MRPL58 (Large ribosomal subunit protein mL62), Bos taurus [Q3T116]

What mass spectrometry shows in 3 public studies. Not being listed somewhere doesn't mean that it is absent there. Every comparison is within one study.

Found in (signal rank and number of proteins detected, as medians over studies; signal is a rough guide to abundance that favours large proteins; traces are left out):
- myoblasts; rank 1500 of 4800 (1 study)
- kidney; rank 2600 of 5200 (1 study)

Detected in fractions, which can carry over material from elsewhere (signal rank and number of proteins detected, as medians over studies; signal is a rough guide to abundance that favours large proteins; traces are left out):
- heart, mitochondria; rank 1000 of 3500 (1 study)